== TG 18:2_20:3_20:4 ==

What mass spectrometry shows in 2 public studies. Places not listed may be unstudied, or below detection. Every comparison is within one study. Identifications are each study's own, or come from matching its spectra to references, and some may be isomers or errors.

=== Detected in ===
* U2OS cells (Homo sapiens); 1 study
* mPDAC1 cells (Mus musculus); 1 study
* pancreatic cancer cells (Mus musculus); 1 study

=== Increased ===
* mouse mPDAC1 pancreatic cancer cells cultured in TIFM (tumor interstitial fluid medium) | tung oil-BSA vs fatty acid-free BSA, cells in TIFM | 1.8x (n=3)
* human U2OS osteosarcoma cells expressing Dmr-PERK | dimerizer (8 h) vs untreated | 2.4x (n=3)
* human U2OS osteosarcoma cells expressing Dmr-PERK | dimerizer (24 h) vs untreated | 4.8x (n=3)

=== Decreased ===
* KrasG12D; Trp53-null mouse pancreatic ductal adenocarcinoma cells (mPDAC1) cultured in RPMI-1640 | lipid-depleted vs lipid-replete serum, in RPMI | 6.2x (n=3)
* KrasG12D; Trp53-null mouse pancreatic ductal adenocarcinoma cells (mPDAC1) cultured in TIFM | lipid-depleted vs lipid-replete serum, in TIFM | 48x (n=3)
* KrasG12D; Trp53-null mouse pancreatic ductal adenocarcinoma cells (mPDAC1) cultured in TIFM supplemented with 1.149 mM arginine | lipid-depleted vs lipid-replete serum, in TIFM + arginine | 9.4x (n=3)